CD630_24411, PhoH-like protein in Clostridioides difficile

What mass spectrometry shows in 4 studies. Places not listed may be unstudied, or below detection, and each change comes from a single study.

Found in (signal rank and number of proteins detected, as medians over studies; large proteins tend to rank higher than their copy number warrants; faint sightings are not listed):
- cultured cells (Clostridioides difficile with Agathobacter rectalis) [no. 770 of 1700 (1 study)]
- cultured cells [no. 840 of 1600 (3 studies, 600 to 920)]

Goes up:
- spores vs vegetative cells, in spores of Clostridioides difficile 630 vs vegetative cells of Clostridioides difficile 630 grown in culture: 8.6-fold (n=3)